## Danio rerio Lamin A (lmna)

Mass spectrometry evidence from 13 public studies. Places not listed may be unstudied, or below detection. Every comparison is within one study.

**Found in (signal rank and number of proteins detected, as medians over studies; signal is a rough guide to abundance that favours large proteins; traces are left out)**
- PAC2 cells | no. 120 of 6400 (1 study)
- ventricle | no. 340 of 5000 (1 study)
- sperm | no. 490 of 4700 (1 study)
- atrium | no. 520 of 5300 (1 study)
- liver | no. 580 of 5200 (1 study)
- larval trunk | no. 810 of 5700 (1 study)
- larva | no. 720 of 3700 (2 studies, 690 to 760)
- eye | no. 740 of 2700 (1 study)
- embryo | no. 680 of 1500 (1 study)
- testis | no. 750 of 1100 (1 study)
- heart | no. 800 of 1200 (1 study)
- gastrointestinal tract | no. 1100 of 1700 (1 study)
- endothelial cells | no. 1300 of 2000 (1 study)

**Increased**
- zebrafish PAC2 embryonic cell line cultured cells | day 18 (early stationary phase) vs day 7 (mid-exponential phase) | 1.6-fold (n=3)